== Drosophila melanogaster Dlst, Dihydrolipoyllysine-residue succinyltransferase component of 2-oxoglutarate dehydrogenase complex, mitochondrial ==

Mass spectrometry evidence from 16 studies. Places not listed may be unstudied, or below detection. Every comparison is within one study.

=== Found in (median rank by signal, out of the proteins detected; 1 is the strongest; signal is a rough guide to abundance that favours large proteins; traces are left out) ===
• head | #160 of 4600 (2 studies, 150 to 160)
• prepupa | #280 of 6900 (1 study)
• larva | #440 of 5100 (2 studies, 360 to 510)
• testis | #530 of 5700 (1 study)
• trachea | #190 of 700 (1 study)
• midgut | #520 of 1900 (2 studies, 480 to 560)
• embryo | #580 of 1600 (1 study)
• S2 cells | #560 of 1400 (1 study)
• S2 cells (Drosophila melanogaster with Cricket paralysis virus) | #600 of 1400 (1 study)
• S2R+ cells | #1700 of 4200 (1 study)

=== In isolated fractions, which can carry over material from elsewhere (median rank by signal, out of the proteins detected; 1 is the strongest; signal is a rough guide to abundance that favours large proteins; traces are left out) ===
• Kc167 cells, nucleus | #180 of 3600 (1 study)
• embryo, nucleus | #420 of 3600 (1 study)
• S2 cells, lipid droplets | #760 of 4100 (1 study)

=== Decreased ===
• indirect flight muscles of adult Drosophila melanogaster | salm knockdown vs wild type | 2.5-fold (n=2)

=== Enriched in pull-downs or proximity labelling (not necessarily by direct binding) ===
• NeutrAvidin pull-downs of biotinylated proteins from fat body of Drosophila melanogaster larvae 0 h after wing imaginal disc ablation | Golgi Mgat2-TurboID vs cytosolic V5-TurboID labeling | 2.2-fold (n=3)
• anti-FLAG pull-downs from Drosophila melanogaster OSCs expressing Shu-FLAG vs anti-FLAG pull-downs from Drosophila melanogaster OSCs expressing luciferase-FLAG | Shu-FLAG pull-down vs luciferase-FLAG pull-down | quantified only in Shu-FLAG (n=3)

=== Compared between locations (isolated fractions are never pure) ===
• Drosophila melanogaster | jump muscle vs flight muscle | 11-fold lower (n=2)